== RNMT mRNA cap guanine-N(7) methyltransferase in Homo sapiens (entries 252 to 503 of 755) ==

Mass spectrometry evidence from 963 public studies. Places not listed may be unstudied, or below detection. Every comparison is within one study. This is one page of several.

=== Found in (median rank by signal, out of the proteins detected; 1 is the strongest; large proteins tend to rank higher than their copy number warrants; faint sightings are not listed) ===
articular chondrocytes; no. 2200 of 7200 (1 study)
urothelial cells (Homo sapiens with BK polyomavirus); no. 2200 of 7500 (1 study)
THP-1 cells; no. 2000 of 6000 (11 studies, middle half 1800 to 2500)
iPSC-derived endothelial cells; no. 2100 of 6700 (1 study)
synovial membrane; no. 2200 of 7000 (1 study)
MUTZ-3 cells; no. 1700 of 4200 (1 study)
MDA-MB-231 cells; no. 1800 of 4900 (30 studies, middle half 1400 to 2400)
T-REx-293 cells; no. 2200 of 7100 (2 studies, 2000 to 2400)
bronchial epithelial cells (Homo sapiens with Severe acute respiratory syndrome coronavirus 2); no. 1900 of 5400 (1 study)
Caki-1 cells; no. 1500 of 3400 (1 study)
OECM-1 cells; no. 2100 of 6700 (1 study)
renal proximal tubular epithelial cells; no. 2300 of 7500 (1 study)
BT-20 cells; no. 2000 of 6000 (2 studies, 1800 to 2300)
Hs 578T cells; no. 2000 of 5600 (2 studies, 1200 to 2800)
mammary xenograft tumor (Homo sapiens with Mus musculus); no. 2400 of 8100 (1 study)
MCF-7 cells; no. 2100 of 6400 (20 studies, middle half 1700 to 2400)
memory T cells; no. 2000 of 5500 (1 study)
limbal epithelial stem cells; no. 1700 of 4100 (1 study)
NIH:OVCAR-3 cells; no. 1900 of 4900 (1 study)
SUM159PT cells; no. 2000 of 5600 (5 studies, 1000 to 2400)
medulloblastoma; no. 2300 of 7700 (2 studies, 2200 to 2500)
leukemic stem/progenitor cells; no. 2400 of 7800 (1 study)
H1792 cells; no. 1400 of 2900 (1 study)
skin-derived mast cells; no. 1700 of 4100 (1 study)
coronary artery smooth muscle cells; no. 1700 of 4000 (1 study)
DLD-1 cells; no. 2200 of 6600 (5 studies, 1500 to 3600)
naive T cells; no. 2000 of 5400 (1 study)
SK-N-SH cells (Homo sapiens with West Nile virus); no. 1500 of 3200 (1 study)
SNU-387 cells; no. 2100 of 6300 (2 studies, 2000 to 2200)
frontal cortex; no. 2000 of 5500 (2 studies)
HepG2 cells; no. 2100 of 6000 (20 studies, middle half 1800 to 2300)
HEK293 cells; no. 2200 of 6500 (40 studies, middle half 1600 to 2500)
A549 cells; no. 2200 of 6500 (23 studies, middle half 1500 to 2600)
HEL cells; no. 2000 of 5500 (1 study)
low-grade serous ovarian cancer cells; no. 1600 of 3400 (1 study)
iPS cells; no. 1700 of 3800 (4 studies, 1500 to 1800)
lung adenocarcinoma cells; no. 2300 of 7100 (2 studies, 920 to 3700)
UT-7 cells; no. 2100 of 5900 (1 study)
DKFZ-BT66 cells; no. 2100 of 5700 (1 study)
LS1034 cells; no. 2400 of 7900 (1 study)
neuroblastoma cells; no. 1700 of 3800 (1 study)
A549 cells (Homo sapiens with Severe acute respiratory syndrome coronavirus 2); no. 2100 of 6000 (2 studies, 2100 to 2200)
92-1 cells; no. 1500 of 2900 (1 study)
liver sinusoidal endothelial cells; no. 2300 of 6800 (1 study)
SK-N-SH cells (Homo sapiens with Japanese encephalitis virus); no. 1600 of 3200 (1 study)
PLB-985 cells; no. 2100 of 5900 (1 study)
P12-ICHIKAWA cells; no. 1600 of 3300 (1 study)
medulloblastoma tumor; no. 2500 of 8300 (1 study)
low-grade serous ovarian carcinoma cell lines; no. 2000 of 5500 (1 study)
glioblastoma primary cells; no. 1600 of 3200 (1 study)
LPS141 cells; no. 2300 of 6600 (1 study)
pancreatic duct-like organoids; no. 2000 of 5200 (2 studies, 1500 to 2500)
SK-N-SH cells; no. 1600 of 3300 (1 study)
renal proximal tubular epithelial cells (Homo sapiens with BK polyomavirus); no. 2400 of 7500 (1 study)
intermediate monocytes; no. 1800 of 4100 (1 study)
T cells; no. 1800 of 4000 (5 studies, 1500 to 1800)
A549-hACE2 cells; no. 2300 of 6700 (1 study)
C-28/I2 cells; no. 1700 of 3800 (1 study)
A549-hACE2 cells (Homo sapiens with Severe acute respiratory syndrome coronavirus 2); no. 2300 of 6700 (1 study)
HepAD38 cells; no. 1900 of 4400 (1 study)
cervical squamous cell carcinoma cells; no. 2200 of 6300 (1 study)
iPSC-derived macrophages; no. 2100 of 5300 (3 studies, 1700 to 2400)
SK-BR-3 cells; no. 2100 of 5700 (2 studies, 2100 to 2200)
HSC-6 cells; no. 1600 of 3200 (1 study)
SUP-T1 cells; no. 1600 of 3100 (1 study)
Caco-2 cells; no. 2100 of 5200 (5 studies, 1600 to 3000)
U251 cells; no. 2300 of 6600 (2 studies, 2000 to 2600)
A2780 cells; no. 2500 of 7300 (3 studies, 1700 to 2800)
thymus; no. 1600 of 3100 (1 study)
HUVEC; no. 2500 of 7500 (4 studies, 2200 to 2700)
SaOS-2 cells; no. 2100 of 5400 (2 studies, 2000 to 2200)
AML blasts; no. 2200 of 5800 (2 studies, 1600 to 2800)
SK-N-BE(2) cells; no. 2300 of 6600 (2 studies, 2100 to 2500)
frontal lobe; no. 1600 of 3000 (1 study)
peripheral blood leukocytes; no. 1800 of 4100 (1 study)
ME-1 cells; no. 2200 of 5800 (1 study)
HFFF2 cells; no. 2400 of 6700 (1 study)
H4 cells; no. 2100 of 5100 (1 study)
Mast97 cells; no. 2700 of 8700 (1 study)
VCaP cells; no. 2300 of 6300 (2 studies, 2200 to 2400)
lung microvascular endothelial cells; no. 2000 of 4600 (1 study)
valve interstitial cells; no. 2500 of 7600 (1 study)
tonsil; no. 2100 of 5000 (1 study)
MCF10A cells; no. 2300 of 6300 (7 studies, 1000 to 3800)
SW48 cells; no. 1700 of 3400 (1 study)
microglia; no. 2500 of 7200 (1 study)
Ramos cells; no. 2200 of 5500 (4 studies, 1900 to 2500)
hTERT RPE-1 cells; no. 2600 of 7800 (2 studies, 2500 to 2600)
OCI cells; no. 1600 of 2900 (1 study)
HEK293T cells; no. 2300 of 6200 (33 studies, middle half 2000 to 2800)
HFF-1 cells; no. 2500 of 7200 (2 studies, 2200 to 2800)
RD cells; no. 2600 of 7700 (2 studies, 1900 to 3300)
lentoid bodies; no. 2800 of 8700 (1 study)
22Rv1 cells; no. 2200 of 5600 (6 studies, 1200 to 2700)
peripheral blood leukemia cells; no. 2200 of 5600 (3 studies, 2000 to 2400)
cardiac endothelial cells; no. 2700 of 8400 (1 study)
SW1990 cells; no. 2500 of 7000 (1 study)
KG-1 cells; no. 2300 of 6000 (1 study)
RS4;11 cells; no. 2300 of 5800 (1 study)
EBC-1 cells; no. 2100 of 5000 (2 studies, 1700 to 2500)
ML-2 cells; no. 2300 of 5800 (1 study)
tumor pericytes; no. 2200 of 5600 (1 study)
BE(2)-C cells; no. 2200 of 5400 (2 studies, 1900 to 2600)
IMR-32 cells; no. 1700 of 3200 (1 study)
skeletal muscle myotubes; no. 1800 of 3600 (1 study)
LNCaP AI cells; no. 2500 of 6700 (1 study)
blood outgrowth endothelial cells; no. 2800 of 8300 (1 study)
aortic endothelial cells; no. 2800 of 8600 (1 study)
glioblastoma cells; no. 2400 of 6400 (5 studies, 1200 to 4300)
THP-1 macrophages; no. 2300 of 5500 (7 studies, 1700 to 3100)
T47D cells; no. 2100 of 4800 (7 studies, 1400 to 3200)
ChiPS4 cells; no. 1900 of 3900 (1 study)
A549 cells (Homo sapiens with Human adenovirus C serotype 5); no. 2300 of 5600 (1 study)
colorectal tumor; no. 2800 of 8000 (2 studies, 2100 to 3400)
kidney tubulointerstitium; no. 2500 of 6800 (1 study)
placenta barrier model; no. 2600 of 7000 (1 study)
SK-N-BE(2) cells (Homo sapiens with Human alphaherpesvirus 3); no. 2300 of 5600 (1 study)
brain organoids (Homo sapiens with Oropouche virus); no. 2200 of 5200 (1 study)
HPNE cells; no. 2200 of 4900 (1 study)
EOL-1 cells; no. 2400 of 5900 (1 study)
kidney organoids; no. 1900 of 3800 (2 studies, 1900 to 2000)
iPSC-derived podocytes; no. 1800 of 3400 (1 study)
AGS cells; no. 2200 of 5300 (3 studies, 1900 to 2400)
NB4 cells; no. 2200 of 4900 (2 studies, 2100 to 2200)
HEK293T cells (Homo sapiens with Severe acute respiratory syndrome coronavirus 2); no. 2200 of 5200 (1 study)
OCI-AML5 cells; no. 2400 of 5900 (1 study)
SK-N-BE(2)-C cells; no. 2100 of 4700 (1 study)
trophoblast stem cells; no. 2200 of 5200 (2 studies, 1900 to 2500)
NCI-H292 cells; no. 2400 of 6000 (1 study)
SKM-1 cells; no. 2400 of 6000 (1 study)
NCH82 cells; no. 1600 of 2600 (1 study)
CD8+ CAR-T cells; no. 2500 of 6400 (1 study)
LS174T cells; no. 2200 of 4700 (2 studies, 1600 to 2700)
iPSC-derived myoblasts; no. 2400 of 5700 (1 study)
SCaBER cells; no. 2300 of 5400 (1 study)
pancreatic tumor; no. 2800 of 8200 (2 studies, 2800 to 2900)
iPSC-derived astrocytes; no. 2600 of 6900 (3 studies, 1900 to 2700)
HPB-ALL cells; no. 1800 of 3200 (1 study)
LNCaP cells; no. 2500 of 6300 (5 studies, 220 to 2700)
Panc-1 cells; no. 2500 of 6600 (5 studies, 2200 to 3000)
MKL-1 cells (Homo sapiens with Merkel cell polyomavirus); no. 2000 of 3900 (1 study)
MFM223 and MDA-MB-231 cells; no. 2600 of 6900 (1 study)
bone marrow plasma cells; no. 2200 of 4900 (2 studies, 1900 to 2500)
LN-18 cells; no. 1500 of 2300 (1 study)
HMC3 cells; no. 2900 of 8100 (2 studies, 2700 to 3000)
OKF6/TERT1 cells; no. 2000 of 4100 (1 study)
MAST109 cells; no. 3000 of 8700 (1 study)
PNT1A cells; no. 2300 of 5300 (1 study)
CHME3 cells; no. 2000 of 3800 (1 study)
A1847 cells; no. 2100 of 4400 (1 study)
pheochromocytoma cells; no. 1900 of 3600 (1 study)
LOUCY cells; no. 1900 of 3600 (1 study)
bone marrow mesenchymal stem cells; no. 2400 of 5500 (2 studies, 2200 to 2600)
KGN cells; no. 2000 of 3800 (2 studies, 1900 to 2000)
MDA-MB-231-LM2 cells; no. 2400 of 5600 (1 study)
MOLM-13 cells; no. 2500 of 5800 (3 studies, 1900 to 2500)
ovarian tumor; no. 2800 of 7300 (3 studies, 2200 to 3400)
hESC-derived organoids; no. 2700 of 7200 (1 study)
ovarian carcinoma; no. 2100 of 4400 (1 study)
intestinal organoid monolayers (Homo sapiens with microbial community); no. 2600 of 6300 (1 study)
pericytes; no. 2600 of 6500 (1 study)
C1R cells; no. 1500 of 2200 (1 study)
KM12 cells; no. 2400 of 5500 (2 studies, 2000 to 2800)
WM-266-4 cells; no. 1600 of 2500 (1 study)
white matter; no. 2700 of 6900 (1 study)
SiHa cells (Homo sapiens with Human papillomavirus type 16); no. 2000 of 3900 (1 study)
peripheral blood AML blasts; no. 2400 of 5500 (1 study)
liver endothelial cells; no. 3000 of 8400 (1 study)
HSB-2 cells; no. 1900 of 3300 (1 study)
cerebellum; no. 2000 of 3700 (1 study)
colorectal cancer organoids; no. 2600 of 6300 (2 studies, 1200 to 4000)
monocytes; no. 2000 of 3900 (1 study)
KARPAS-45 cells; no. 1900 of 3400 (1 study)
spleen; no. 1900 of 3200 (1 study)
UM-UC-3 cells; no. 2400 of 5200 (1 study)
CCRF-CEM cells; no. 2000 of 3600 (1 study)
HaCaT cells (Homo sapiens with Human alphaherpesvirus 1); no. 2500 of 5800 (1 study)
PEER cells; no. 1900 of 3400 (1 study)
C3A cells; no. 1900 of 3400 (1 study)
endothelial colony forming cells; no. 3000 of 8300 (1 study)
NCI-H2030 cells; no. 2500 of 5600 (2 studies, 2300 to 2700)
brain; no. 2500 of 5500 (2 studies, 1400 to 3500)
prefrontal cortex; no. 3100 of 8500 (1 study)
ReN-derived astrocytes; no. 1600 of 2300 (1 study)
cultured breast cell line; no. 2800 of 6900 (1 study)
PL-21 cells; no. 2500 of 5700 (1 study)
HPAC cells; no. 2600 of 6100 (1 study)
breast; no. 2700 of 6600 (2 studies, 1700 to 3700)
lung endothelial cells; no. 3100 of 8500 (1 study)
ALL-SIL cells; no. 1900 of 3300 (1 study)
Patu-T cells; no. 1800 of 2800 (1 study)
AsPC-1 cells; no. 2500 of 5300 (2 studies, 2200 to 2800)
differentiated neurons; no. 1900 of 3200 (1 study)
A431/CCKBR cells; no. 2000 of 3500 (1 study)
Mono-Mac-6 cells; no. 2600 of 6000 (1 study)
kidney endothelial cells; no. 3100 of 8500 (1 study)
proximal tubular epithelial cells; no. 2700 of 6400 (1 study)
cardiac organoids; no. 2500 of 5200 (2 studies, 2300 to 2600)
OMM2.5 cells; no. 2000 of 3400 (1 study)
hippocampus; no. 2200 of 4100 (1 study)
regulatory T cells; no. 1900 of 3100 (1 study)
OCI-AML2 cells; no. 2700 of 6100 (1 study)
enteroids; no. 2700 of 6300 (1 study)
cerebral cortex; no. 2600 of 5600 (3 studies, 2400 to 2600)
brain endothelial cells; no. 3200 of 8500 (1 study)
pancreatic stellate cells; no. 2200 of 4200 (1 study)
lung tumor; no. 2800 of 6600 (3 studies, 2300 to 2900)
heart; no. 1800 of 2800 (1 study)
ECRF24 cells; no. 2000 of 3300 (1 study)
OV81.2 cells; no. 3000 of 7200 (1 study)
osteoblasts; no. 2900 of 7100 (1 study)
placenta; no. 1800 of 2500 (1 study)
BJ-5ta cells; no. 2800 of 6400 (1 study)
MM6 cells; no. 2700 of 5900 (1 study)
skin organoid epidermis; no. 3000 of 7100 (1 study)
HBEC3-KT cells; no. 2400 of 4600 (1 study)
teratoma; no. 2100 of 3400 (1 study)
OV231 cells; no. 3000 of 7200 (1 study)
pericytes (Homo sapiens with Severe acute respiratory syndrome coronavirus 2); no. 2900 of 6500 (1 study)
neural stem cell spheroids; no. 1800 of 2600 (1 study)
HUVEC-CS cells; no. 2700 of 5900 (1 study)
liver metastasis; no. 3000 of 7000 (1 study)
testis; no. 2700 of 5700 (1 study)
monocyte-derived macrophages; no. 2700 of 5700 (6 studies, 2000 to 3300)
occipital cortex; no. 2200 of 3800 (1 study)
HFF-1 cells (Homo sapiens with Human betaherpesvirus 5); no. 2500 of 5100 (1 study)
placental villi; no. 2000 of 3200 (1 study)
HCC1937 cells; no. 2300 of 4100 (1 study)
prostate cancer organoids; no. 3000 of 7100 (1 study)
skin fibroblasts; no. 2400 of 4500 (6 studies, 1800 to 3200)
skin; no. 2300 of 4100 (6 studies, 1900 to 3300)
brainstem organoids; no. 2000 of 3000 (1 study)
podocytes; no. 1900 of 2900 (1 study)
myotubes; no. 2200 of 3700 (2 studies, 1700 to 2700)
HaCaT cells; no. 3000 of 7100 (4 studies, 2500 to 3500)
diffuse intrinsic pontine glioma cells; no. 2100 of 3300 (1 study)
NCI-H838 cells; no. 2000 of 3100 (1 study)
2102Ep cells; no. 2000 of 3200 (1 study)
conventional CD4+ T cells; no. 2000 of 3000 (1 study)
CD8+ T cells; no. 2000 of 2900 (1 study)
CHLA-266 cells; no. 1900 of 2700 (1 study)
MDA-MB-415 cells; no. 2300 of 4000 (1 study)
Hep3B2.1-7 cells; no. 2900 of 6600 (1 study)
NT2-D1 cells; no. 2500 of 4800 (1 study)
RPE1 cells; no. 2600 of 5100 (2 studies, 2300 to 2900)
OCI-AML3 cells; no. 2800 of 6000 (1 study)
lung; no. 3100 of 7300 (4 studies, 2200 to 3500)
oral squamous cell carcinoma; no. 2500 of 4600 (1 study)
pericytes (Homo sapiens with Human immunodeficiency virus 1 with Severe acute respiratory syndrome coronavirus 2); no. 3000 of 6500 (1 study)
exocrine pancreas; no. 2800 of 5800 (2 studies, 2000 to 3600)
SW1463 cells; no. 3400 of 8600 (1 study)
MO3.13 cells; no. 2100 of 3200 (1 study)